## Serum free fatty acids in wild-type female mice on a high-fat versus control diet

Wild-type female mice, about 250 days old, were fed either a control diet (10% of energy from fat, 70% from carbohydrate) or a high-fat diet (60% fat, 20% carbohydrate). Serum free fatty acids were measured by reversed-phase LC-MS in negative ion mode. These mice were the wild-type comparison group in a study of Chchd10 S55L knock-in mice, which develop a mitochondrial cardiomyopathy.

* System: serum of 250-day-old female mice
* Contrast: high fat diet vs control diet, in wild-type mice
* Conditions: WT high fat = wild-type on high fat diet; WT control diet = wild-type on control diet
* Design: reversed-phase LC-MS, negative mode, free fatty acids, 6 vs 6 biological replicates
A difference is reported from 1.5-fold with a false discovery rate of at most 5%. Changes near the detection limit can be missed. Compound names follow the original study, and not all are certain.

Of 39 compounds compared, 2 were higher and 2 lower in “WT high fat” than in “WT control diet”.

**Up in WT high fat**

| name | fold change |
| --- | --- |
| FA 22:4 | 1.8x |
| FA 20:2 | 1.7x |

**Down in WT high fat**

| metabolite | fold change |
| --- | --- |
| FA 14:0 | 2.3x |
| FA 22:3 | 1.7x |

Myristic acid (14:0) falls on the high-fat diet. Because 14:0 is largely a product of de novo lipogenesis, this fits less lipogenesis when dietary fat replaces carbohydrate. The longer n-6 fatty acids 20:2 and 22:4 rise.